== Cricetulus griseus ADK Adenosine kinase ==

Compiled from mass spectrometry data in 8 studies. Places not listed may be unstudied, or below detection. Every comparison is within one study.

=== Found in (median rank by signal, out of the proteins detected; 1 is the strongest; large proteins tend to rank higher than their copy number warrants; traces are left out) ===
• CHO-K1 cells  rank 360 of 3000 (5 studies, 160 to 1200)
• CHO cells  rank 240 of 1100 (1 study)
• V79 cells  rank 950 of 2200 (1 study)
• CHO-K1GS cells  rank 3100 of 4700 (1 study)

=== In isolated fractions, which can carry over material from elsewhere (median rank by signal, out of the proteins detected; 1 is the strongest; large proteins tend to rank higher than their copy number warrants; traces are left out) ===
• CHO cells, subcellular fractions pooled  rank 920 of 4600 (1 study)